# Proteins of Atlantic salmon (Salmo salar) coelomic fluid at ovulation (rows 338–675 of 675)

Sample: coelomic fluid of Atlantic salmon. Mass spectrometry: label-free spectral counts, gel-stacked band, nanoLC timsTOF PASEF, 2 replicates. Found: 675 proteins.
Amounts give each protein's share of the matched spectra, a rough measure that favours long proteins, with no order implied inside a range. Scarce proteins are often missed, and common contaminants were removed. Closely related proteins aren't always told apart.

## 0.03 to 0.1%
Id	Protein
NP_001117024.1	interleukin 1 receptor accessory protein precursor
NP_001117101.1	elongation factor 1 alpha
NP_001133255.1	alpha-aminoadipic semialdehyde dehydrogenase
NP_001133465.1	Cystathionine gamma-lyase
NP_001133592.1	Leukotriene A-4 hydrolase
NP_001134717.1	microfibrillar-associated protein 4 precursor
NP_001135037.2	FK506-binding protein 1B
NP_001139902.1	complement component C8 gamma chain precursor
XP_013981438.1	reelin-like, partial
XP_013986539.1	puromycin-sensitive aminopeptidase-like isoform X1
XP_013992537.1	14-3-3 protein epsilon-like isoform X1
XP_013995367.1	gelsolin-like
XP_013995488.1	laminin subunit gamma-1-like
XP_013995921.1	selenoprotein Pb-like
XP_013997271.1	triosephosphate isomerase A
XP_013999311.1	uncharacterized protein LOC106571128
XP_014008638.1	hemagglutinin/amebocyte aggregation factor-like isoform X1
XP_014013031.1	integrin beta-1-like, partial
XP_014013459.1	prosaposin-like
XP_014023450.1	keratin, type I cytoskeletal 18-like
XP_014026610.1	selenoprotein P
XP_014027027.1	lipocalin-like
XP_014038587.1	complement C1q subcomponent subunit C-like
XP_014039121.1	complement factor I-like
XP_014044490.1	collagen alpha-1(VIII) chain-like
XP_014053528.1	heat shock 70 kDa protein 4-like
XP_014068814.1	glutathione peroxidase 3-like

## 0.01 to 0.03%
Gene or accession	Description
NP_001117041.1	serum lectin isoform 1 precursor
NP_001117045.1	cathelicidin antimicrobial peptide precursor
NP_001117050.1	fatty acid-binding protein, heart
NP_001117053.1	C type lectin receptor C
NP_001117059.1	superoxide dismutase
NP_001117111.1	glycerol-3-phosphate dehydrogenase
NP_001117169.1	eggshell protein precursor
NP_001117195.1	FXYD domain containing ion transport regulator 5a precursor
NP_001133080.1	ATP-dependent RNA helicase DDX39
NP_001133110.1	rab GDP dissociation inhibitor beta
NP_001133130.1	phosphoglucomutase-1
NP_001133149.1	non-metastatic cells 1 protein
NP_001133175.1	polyubiquitin
NP_001133249.1	phosphoglycerate mutase 1
NP_001133392.1	Cysteinyl-tRNA synthetase, cytoplasmic
NP_001133574.1	4-trimethylaminobutyraldehyde dehydrogenase
NP_001133654.1	Lysosomal protective protein precursor
NP_001133733.1	Transcobalamin-2 precursor
NP_001133854.1	fibroleukin precursor
NP_001133883.1	nucleobindin-1 precursor
NP_001133884.1	Ras-related protein Rab-11B
NP_001133922.1	Tyrosine-protein phosphatase non-receptor type 6
NP_001133930.1	beta-hexosaminidase subunit beta
NP_001134050.1	Di-N-acetylchitobiase precursor
NP_001134062.1	epididymal secretory protein E1 precursor
NP_001134235.1	Heterogeneous nuclear ribonucleoprotein A1
NP_001134256.1	complement C1q-like protein 2
NP_001134309.1	Natterin-like protein
NP_001134342.1	peptidyl-prolyl cis-trans isomerase B
NP_001134432.1	proteasome subunit alpha type-5
NP_001134493.1	Alcohol dehydrogenase class-3
NP_001134631.1	Beta-galactoside-binding lectin
NP_001134743.1	Annexin A1
NP_001134747.1	Probable thiopurine S-methyltransferase precursor
NP_001134756.2	Ubiquitin-conjugating enzyme E2 L3
NP_001134815.1	14-3-3 protein zeta
NP_001134944.1	glutathione S-transferase omega 1
NP_001134963.1	Cathepsin S precursor
NP_001134980.1	Transgelin-2
NP_001135049.1	calcyphosine-like
NP_001135105.1	apolipoprotein F precursor
NP_001135106.1	Beta-hexosaminidase beta chain precursor
NP_001135218.1	Vacuolar ATP synthase subunit B, brain isoform
NP_001135251.1	complement C1q subcomponent subunit C precursor
NP_001135263.1	Galectin-3-binding protein precursor
NP_001140078.1	2-peptidylprolyl isomerase A
NP_001158789.1	26S proteasome non-ATPase regulatory subunit 2
NP_001158867.1	legumain precursor
NP_001167080.1	Serine/threonine-protein phosphatase 2A catalytic subunit alpha isoform
NP_001167197.1	Coagulation factor IX precursor
NP_001167367.1	Actin-related protein 2/3 complex subunit 1B
NP_001167371.1	complement component 1, q subcomponent, B chain precursor
pter	N-acetyltaurine hydrolase
ran	GTP-binding nuclear protein Ran
XP_013979097.1	fetuin-B-like isoform X1
XP_013979290.1	eukaryotic initiation factor 4A-I-like
XP_013979836.1	olfactomedin-4-like
XP_013980376.1	semaphorin-3ab-like isoform X1
XP_013980410.1	calumenin-B-like
XP_013980596.1	CD44 antigen-like
XP_013982594.1	nucleobindin-2-like isoform X1
XP_013982772.1	dipeptidase 2-like
XP_013982908.1	ras GTPase-activating-like protein IQGAP1
XP_013982934.1	secretogranin-3 isoform X1
XP_013983351.1	D-dopachrome decarboxylase-A-like
XP_013983805.1	complement C1q-like protein 2
XP_013984470.1	very low-density lipoprotein receptor isoform X1
XP_013984783.1	lipocalin-like isoform X1
XP_013984786.1	V-type proton ATPase catalytic subunit A-like
XP_013985575.1	vascular cell adhesion protein 1-like
XP_013985732.1	meteorin-like protein
XP_013985845.1	alpha-2-macroglobulin-like, partial
XP_013986785.1	actin-related protein 2-A
XP_013986797.1	malate dehydrogenase, cytoplasmic-like isoform X1
XP_013987160.1	dystroglycan-like
XP_013987245.1	acidic mammalian chitinase-like
XP_013987580.1	keratin, type II cytoskeletal 8-like
XP_013987607.1	thioredoxin reductase 1, cytoplasmic-like
XP_013988019.1	cathepsin Z-like
XP_013988035.1	gelsolin-like
XP_013988288.1	actin-related protein 2/3 complex subunit 4
XP_013989220.1	guanine nucleotide-binding protein G(I)/G(S)/G(T) subunit beta-1-like
XP_013989714.1	ubiquitin-like modifier-activating enzyme 1
XP_013989798.1	glutathione S-transferase Mu 3-like
XP_013990008.1	deoxyribonuclease gamma-like isoform X1
XP_013990108.1	complement C1q tumor necrosis factor-related protein 3-like
XP_013993370.1	clathrin heavy chain 1-like isoform X1
XP_013993628.1	complement C1q-like protein 2
XP_013995022.1	ladderlectin-like
XP_013995698.1	desmocollin-2-like
XP_013995809.1	collagen alpha-1(XVIII) chain-like isoform X1
XP_013997489.1	chloride intracellular channel protein 1-like
XP_013997659.1	zona pellucida sperm-binding protein 4-like
XP_013998297.1	collagen alpha-2(I) chain isoform X1
XP_013998457.1	spectrin alpha chain, non-erythrocytic 1 isoform X6
XP_013998495.1	myelin P2 protein-like
XP_013998923.1	protein crumbs homolog 2-like
XP_013999241.1	thrombospondin-1-like
XP_013999410.1	apolipoprotein B-100 isoform X2
XP_013999769.1	alpha-N-acetylgalactosaminidase isoform X1
XP_014001241.1	properdin-like
XP_014001513.1	perlwapin-like
XP_014001514.1	WAP four-disulfide core domain protein 2-like
XP_014001611.1	intelectin
XP_014001887.1	complement factor H-like
XP_014003037.1	transketolase-like protein 2, partial
XP_014004133.1	fibronectin-like
XP_014004362.1	olfactomedin-4-like
XP_014004431.1	coactosin-like protein
XP_014004651.1	calreticulin-like isoform X1
XP_014005218.1	profilin-2
XP_014005483.1	tumor necrosis factor receptor superfamily member 11B-like
XP_014005628.1	carboxypeptidase B2
XP_014005809.1	glycerol-3-phosphate dehydrogenase 1-like protein isoform X1
XP_014006126.1	vitamin K-dependent protein Z-like
XP_014006153.1	actin-related protein 2/3 complex subunit 2-like
XP_014006760.1	tubulin beta-4B chain-like
XP_014007683.1	inhibin alpha chain
XP_014008373.1	aldose reductase-like isoform X1
XP_014009369.1	cathepsin E-like
XP_014009829.1	prominin-1-A-like
XP_014011035.1	apolipoprotein A-I-like
XP_014011116.1	basal cell adhesion molecule-like isoform X1
XP_014011127.1	ependymin-like
XP_014011185.1	cell adhesion molecule 4-like isoform X1
XP_014011547.1	complement C1q-like protein 2
XP_014012006.1	urokinase plasminogen activator surface receptor-like
XP_014012337.1	galactose-specific lectin nattectin-like
XP_014013063.1	coagulation factor XIII A chain-like
XP_014013601.1	snaclec 1-like
XP_014013739.1	multiple inositol polyphosphate phosphatase 1-like
XP_014015182.1	proteasome activator complex subunit 1-like
XP_014015732.1	A disintegrin and metalloproteinase with thrombospondin motifs 13
XP_014017595.1	echinoderm microtubule-associated protein-like 2 isoform X1
XP_014017624.1	delta-like protein C isoform X1
XP_014017702.1	bleomycin hydrolase isoform X1
XP_014017756.1	transgelin-like isoform X1
XP_014018033.1	high affinity immunoglobulin gamma Fc receptor I-like isoform X1
XP_014018154.1	putative serine protease K12H4.7
XP_014018175.1	vitronectin-like
XP_014020009.1	deoxyribonuclease-2-alpha-like isoform X1
XP_014020908.1	isocitrate dehydrogenase
XP_014021644.1	GDH/6PGL endoplasmic bifunctional protein-like
XP_014021664.1	hepatocyte growth factor-like protein
XP_014024141.1	NADP-dependent malic enzyme-like
XP_014024185.1	phosphoglucomutase-1 isoform X1
XP_014024818.1	peroxiredoxin-6-like isoform X1
XP_014025621.1	protein disulfide-isomerase A3-like
XP_014026770.1	proactivator polypeptide-like
XP_014027344.1	collagen alpha-6(VI) chain-like
XP_014027825.1	hyaluronan and proteoglycan link protein 1-like isoform X1
XP_014028414.1	collagen alpha-3(VI) chain-like
XP_014029241.1	phosphatidylcholine-sterol acyltransferase-like
XP_014029321.1	plastin-2
XP_014029631.1	follistatin-related protein 1
XP_014032240.1	protein disulfide-isomerase
XP_014033046.1	palmitoyl-protein thioesterase 1-like
XP_014033892.1	tubulointerstitial nephritis antigen-like
XP_014034361.1	retinol-binding protein 4 isoform X1
XP_014035728.1	Na(+)/H(+) exchange regulatory cofactor NHE-RF1-like
XP_014035902.1	calpain-2 catalytic subunit-like
XP_014035988.1	neuropilin-1a-like isoform X1
XP_014036347.1	uncharacterized protein LOC106590176
XP_014037107.1	lipocalin-like
XP_014037765.1	uncharacterized protein LOC106591099 isoform X1
XP_014038125.1	14-3-3 protein beta/alpha-A-like, partial
XP_014038875.1	alpha-2-macroglobulin-like
XP_014038928.1	metalloproteinase inhibitor 2-like
XP_014039075.1	basement membrane-specific heparan sulfate proteoglycan core protein-like, partial
XP_014039369.1	meteorin-like protein
XP_014039446.1	complement C1q-like protein 2
XP_014039622.1	basement membrane-specific heparan sulfate proteoglycan core protein-like
XP_014039970.1	endoplasmic reticulum resident protein 44-like
XP_014040519.1	lysosomal alpha-mannosidase
XP_014040738.1	extracellular matrix protein 1-like
XP_014042985.1	macrophage mannose receptor 1-like, partial
XP_014043046.1	microfibril-associated glycoprotein 4-like isoform X1
XP_014043233.1	N-acylneuraminate cytidylyltransferase-like
XP_014044164.1	UDP-glucose 6-dehydrogenase-like isoform X1
XP_014045221.1	complement C1q-like protein 2
XP_014045338.1	carboxypeptidase N subunit 2-like
XP_014045380.1	vascular cell adhesion protein 1-like, partial
XP_014046019.1	cadherin-6-like
XP_014046086.1	tenascin-R isoform X1
XP_014046157.1	creatine kinase B-type isoform X1
XP_014046901.1	histone H4
XP_014048044.1	collagen alpha-1(I) chain-like
XP_014048452.1	hemoglobin subunit alpha-4
XP_014049093.1	rho GDP-dissociation inhibitor 1-like
XP_014049429.1	tubulin beta-4B chain-like
XP_014049702.1	extracellular serine/threonine protein kinase FAM20C-like
XP_014049877.1	rho GDP-dissociation inhibitor 2-like
XP_014050690.1	endonuclease domain-containing 1 protein-like
XP_014050721.1	acid ceramidase-like
XP_014050893.1	T-cell ecto-ADP-ribosyltransferase 2-like isoform X1
XP_014053858.1	superoxide dismutase
XP_014054027.1	transforming growth factor-beta-induced protein ig-h3-like
XP_014054044.1	LOW QUALITY PROTEIN: neuroblast differentiation-associated protein AHNAK-like
XP_014054777.1	glutathione S-transferase P
XP_014055528.1	guanine nucleotide-binding protein subunit beta-2-like 1
XP_014055542.1	Down syndrome cell adhesion molecule-like
XP_014056296.1	cathepsin S-like
XP_014058104.1	metalloproteinase inhibitor 2-like
XP_014058210.1	coronin-7-like
XP_014058778.1	coronin-1A isoform X1
XP_014058952.1	rho GDP-dissociation inhibitor 1-like isoform X1
XP_014059932.1	collagen alpha-1(I) chain
XP_014060012.1	mucin-2-like isoform X1
XP_014061410.1	thrombospondin-1-like
XP_014061899.1	L-rhamnose-binding lectin CSL1 isoform X1
XP_014062797.1	complement C1q-like protein 2
XP_014062928.1	angiotensin-converting enzyme 2
XP_014063269.1	aldose reductase-like
XP_014063646.1	probable polypeptide N-acetylgalactosaminyltransferase 8
XP_014064135.1	uncharacterized protein LOC106609688, partial
XP_014065267.1	C-type lectin domain family 4 member M-like, partial
XP_014065899.1	chloride intracellular channel protein 4
XP_014065925.1	thrombospondin-1-like
XP_014067438.1	cystatin
XP_014068538.1	C4b-binding protein alpha chain-like isoform X1
XP_014068817.1	ES1 protein homolog, mitochondrial-like
XP_014068899.1	metalloproteinase inhibitor 2-like
XP_014068912.1	coagulation factor IX-like
XP_014069078.1	serine/threonine-protein phosphatase 2A 65 kDa regulatory subunit A beta isoform
XP_014069582.1	echinoderm microtubule-associated protein-like 2 isoform X1
XP_014070296.1	CD166 antigen homolog A-like isoform X1

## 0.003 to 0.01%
Id	Name
NP_001117074.1	alpha amylase precursor
NP_001133157.1	betaine--homocysteine S-methyltransferase 1
NP_001133306.1	ADP-ribosylation factor 3
NP_001133381.1	poly(rC)-binding protein 2
NP_001133466.1	Elongation factor 2
NP_001133559.1	tripeptidyl-peptidase 1 precursor
NP_001133605.1	T-complex protein 1 subunit beta
NP_001133645.1	Selenium-binding protein 1
NP_001133876.1	dipeptidyl peptidase 3
NP_001133912.1	septin-2
NP_001133979.1	T-complex protein 1 subunit theta
NP_001134443.1	EF-hand calcium-binding domain-containing protein 1
NP_001134858.1	Peroxiredoxin
NP_001135201.1	carboxypeptidase N catalytic chain precursor
NP_001135289.1	chloride intracellular channel protein 4
NP_001139936.1	tubulin polymerization-promoting protein family member 3
NP_001159729.1	F-box only protein 50
NP_001167294.1	Moesin
rpsa	Small ribosomal subunit protein uS2
XP_013978808.1	protein ERGIC-53-like
XP_013978945.1	uncharacterized protein LOC106560505 isoform X1
XP_013979871.1	phosphatidylcholine-sterol acyltransferase-like
XP_013980333.1	ADP-ribosylation factor 4-like
XP_013981394.1	nicotinamide phosphoribosyltransferase
XP_013982479.1	lysosomal protective protein-like
XP_013984278.1	delta-aminolevulinic acid dehydratase-like
XP_013984621.1	peptidyl-prolyl cis-trans isomerase FKBP2-like
XP_013984975.1	arrestin-C-like
XP_013985830.1	phosphoglycerate mutase 1
XP_013986731.1	catalase-like
XP_013986938.1	rho GDP-dissociation inhibitor 1-like
XP_013989103.1	tumor necrosis factor receptor superfamily member 21-like isoform X1
XP_013990092.1	acylamino-acid-releasing enzyme
XP_013991155.1	keratin, type I cytoskeletal 18-like isoform X1
XP_013992097.1	heterogeneous nuclear ribonucleoprotein A/B-like isoform X1
XP_013994202.1	tip elongation aberrant protein 1-like
XP_013995820.1	biliverdin reductase A
XP_013998121.1	proteasome subunit alpha type-2
XP_013999490.1	proteasome subunit alpha type-6-like
XP_014001301.1	mannan-binding lectin serine protease 2 isoform X1
XP_014002283.1	basement membrane-specific heparan sulfate proteoglycan core protein isoform X1
XP_014006650.1	vitamin K-dependent protein S
XP_014009187.1	uncharacterized protein LOC106576500, partial
XP_014010596.1	inorganic pyrophosphatase
XP_014011630.1	GMP reductase 2-like
XP_014013353.1	nidogen-1-like isoform X1
XP_014014239.1	synaptic vesicle membrane protein VAT-1 homolog
XP_014014310.1	myosin-binding protein C, fast-type-like
XP_014014544.1	cytosolic non-specific dipeptidase-like
XP_014015297.1	V-set and transmembrane domain-containing protein 2A-like
XP_014016702.1	AP-1 complex subunit beta-1-like isoform X1
XP_014016941.1	tropomyosin alpha-4 chain-like isoform X8
XP_014018823.1	galactose-3-O-sulfotransferase 2-like
XP_014019342.1	collagen alpha-3(VI) chain-like isoform X1
XP_014022177.1	complement decay-accelerating factor isoform X1
XP_014023020.1	WD repeat-containing protein 1-like isoform X1
XP_014027076.1	dipeptidyl peptidase 2
XP_014029729.1	target of Nesh-SH3 isoform X1
XP_014030553.1	cilia- and flagella-associated protein 52
XP_014030748.1	lysine--tRNA ligase-like isoform X1
XP_014030960.1	haptoglobin-like
XP_014031005.1	cadherin-11-like
XP_014033732.1	fatty acid-binding protein, heart-like
XP_014035319.1	collagen alpha-1(I) chain-like
XP_014035369.1	proteasome subunit beta type-1-B-like
XP_014037672.1	equistatin-like
XP_014037800.1	uncharacterized protein LOC106591136 isoform X1
XP_014040251.1	fructose-1,6-bisphosphatase 1-like
XP_014041932.1	ectonucleotide pyrophosphatase/phosphodiesterase family member 2-like
XP_014045433.1	gelsolin-like
XP_014048348.1	ras-related protein Rab-5C-like
XP_014049978.1	retinoid-inducible serine carboxypeptidase-like
XP_014057047.1	basal cell adhesion molecule-like isoform X1
XP_014057051.1	apolipoprotein C-II-like
XP_014058066.1	metalloproteinase inhibitor 2-like
XP_014060663.1	clusterin-like
XP_014062376.1	cytokine receptor common subunit gamma-like isoform X1
XP_014062516.1	thioredoxin-like
XP_014065984.1	kunitz-type protease inhibitor 1-like
XP_014068145.1	alpha-N-acetylgalactosaminide alpha-2,6-sialyltransferase 2-like
XP_014068176.1	heterogeneous nuclear ribonucleoprotein A0-like
XP_014069453.1	transgelin-like isoform X1
XP_014070418.1	ES1 protein homolog, mitochondrial-like
XP_014070487.1	galectin-9B-like
XP_014071653.1	coatomer subunit epsilon-like